# RTN4R – Reticulon 4 receptor, Macaca mulatta

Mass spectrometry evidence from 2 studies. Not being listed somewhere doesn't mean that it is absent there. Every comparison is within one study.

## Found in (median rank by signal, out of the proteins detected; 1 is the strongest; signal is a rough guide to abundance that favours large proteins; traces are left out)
cerebrospinal fluid | rank 460 of 750 (1 study)
supramarginal gyrus | rank 3100 of 6200 (1 study)
superior temporal gyrus | rank 3600 of 6000 (1 study)
hippocampus | rank 3600 of 5800 (1 study)
frontal pole | rank 3700 of 6000 (1 study)